Rattus norvegicus Shc3 SHC-transforming protein 3

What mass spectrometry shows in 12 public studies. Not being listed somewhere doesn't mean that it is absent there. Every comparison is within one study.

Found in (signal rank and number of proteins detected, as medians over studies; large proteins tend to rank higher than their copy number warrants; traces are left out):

- brain  rank 2600 of 5500 (2 studies, 1900 to 3200)
- frontal cortex  rank 2800 of 5800 (2 studies, 2400 to 3200)
- lateral septum  rank 2300 of 3800 (1 study)
- medial prefrontal cortex  rank 2600 of 4500 (1 study)
- nucleus accumbens  rank 3000 of 5900 (2 studies)
- hippocampus  rank 3700 of 8500 (2 studies, 3000 to 4400)
- spinal cord  rank 3800 of 6000 (2 studies, 2800 to 4700)

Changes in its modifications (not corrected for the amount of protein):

- S474 phosphorylation (O70143): differentiated rat L6 myotubes | hyperosmotic stress vs untreated | 2.3x higher (n=3)
- S479 phosphorylation (O70143): differentiated rat L6 myotubes | hyperosmotic stress vs untreated | 2.3x higher (n=3)